# Amino acids in peripheral blood serum of healthy adult living liver donors

Peripheral venous blood was drawn during surgery from healthy adults donating part of their liver for living-donor transplantation, and the serum was analysed by targeted LC-MS/MS against a panel of amino acids and related amines. These donors act as the normal reference group in a study of primary sclerosing cholangitis, a chronic inflammatory disease of the bile ducts.

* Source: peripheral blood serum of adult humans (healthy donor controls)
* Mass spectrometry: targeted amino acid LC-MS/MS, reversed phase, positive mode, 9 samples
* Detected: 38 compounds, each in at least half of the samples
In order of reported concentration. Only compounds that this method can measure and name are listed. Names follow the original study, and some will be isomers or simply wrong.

| molecule | detected in |
| --- | --- |
| Glutamine | 9/9 |
| Alanine | 9/9 |
| Glycine | 9/9 |
| Valine | 9/9 |
| Lysine | 9/9 |
| Proline | 9/9 |
| Threonine | 9/9 |
| Histidine | 9/9 |
| Serine | 9/9 |
| Leucine | 9/9 |
| Taurine | 9/9 |
| Arginine | 9/9 |
| Ornithine | 9/9 |
| Asparagine | 9/9 |
| Cystine | 9/9 |
| Isoleucine | 9/9 |
| Tyrosine | 9/9 |
| Phenylalanine | 9/9 |
| Citrulline | 9/9 |
| Glutamic acid | 9/9 |
| Tryptophan | 9/9 |
| 2-Aminobutyric acid | 9/9 |
| Methionine | 9/9 |
| 1-Methylhistidine | 9/9 |
| Hydroxyproline | 9/9 |
| Ethanolamine | 9/9 |
| 3-Methylhistidine | 9/9 |
| beta-Alanine | 9/9 |
| Aspartic acid | 9/9 |
| allo-Isoleucine | 9/9 |
| 3-Aminoisobutyric acid | 9/9 |
| Phosphoethanolamine | 9/9 |
| Sarcosine | 9/9 |
| 2-Aminoadipic acid | 9/9 |
| Cystathionine | 9/9 |
| Hydroxylysine | 9/9 |
| Homocystine | 6/9 |
| 4-Aminobutyric acid | 7/9 |

Glutamine and alanine lead the panel, followed by glycine, valine, lysine and proline, which is the usual order for human circulating amino acids. Glutamine and alanine carry nitrogen and carbon between muscle, gut and liver. Sulfur-pathway intermediates such as cystathionine and homocystine sit at trace levels.